ZMO1305, BMFP domain-containing protein YqiC in Zymomonas mobilis

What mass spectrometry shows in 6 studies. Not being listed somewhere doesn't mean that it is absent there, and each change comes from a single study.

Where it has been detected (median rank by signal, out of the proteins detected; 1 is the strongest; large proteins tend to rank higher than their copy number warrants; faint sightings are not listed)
* cultured cells  no. 860 of 1500 (6 studies, 270 to 1000)

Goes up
* cellobiose-adapted growth vs glucose growth [extracellular fraction (culture supernatant) of Zymomonas mobilis ZM4 expressing Caulobacter crescentus glycosyl hydrolase GH3]: 3.4-fold (n=3)
* sucrose-adapted growth vs glucose growth [extracellular fraction (culture supernatant) of Zymomonas mobilis ZM4 expressing Caulobacter crescentus glycosyl hydrolase GH3]: 1.7-fold (n=3)
* minimal vs rich medium, anaerobic, growth phase [Zymomonas mobilis ZM4 cells grown in minimal medium with glucose vs Zymomonas mobilis ZM4 cells grown in rich medium with glucose]: 1.7-fold (n=3)
* minimal vs rich medium, anaerobic, stationary phase [Zymomonas mobilis ZM4 cells grown in minimal medium with glucose vs Zymomonas mobilis ZM4 cells grown in rich medium with glucose]: 1.7-fold (n=3)
* 0.15 M isobutanol vs untreated minimal medium [Zymomonas mobilis ZM4 cultures grown anaerobically]: 1.9-fold (n=4)

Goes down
* 100% hydrolysate vs minimal medium [Zymomonas mobilis ZM4 cultures grown anaerobically]: 1.9-fold (n=3)